Title: ZNF74 (Zinc finger protein 74) in Homo sapiens [Q16587]

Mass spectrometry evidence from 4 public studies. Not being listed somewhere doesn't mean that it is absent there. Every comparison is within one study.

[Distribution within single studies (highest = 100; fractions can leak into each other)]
  Jurkat cells 100, ALL-PO cells 82, SUP-B15 cells 74, KARPAS-45 cells 73, down to TANOUE cells 8

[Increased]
  chronic heat stress 39 °C for 1 day vs 37 °C, Hsp90α knockout, in human HEK293T cells: 1.8-fold (n=3)

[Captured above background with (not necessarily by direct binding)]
  FLAG-SCRIB pull-down vs control pull-down, in anti-FLAG pull-downs from human HEK293T cells: quantified only in SCRIB bait (n=9)

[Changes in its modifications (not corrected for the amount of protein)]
  K414 acetylation (Q16587): KANSL2 knockout vs wild type, in human JJN3 multiple myeloma cells: 1.8-fold lower (n=4)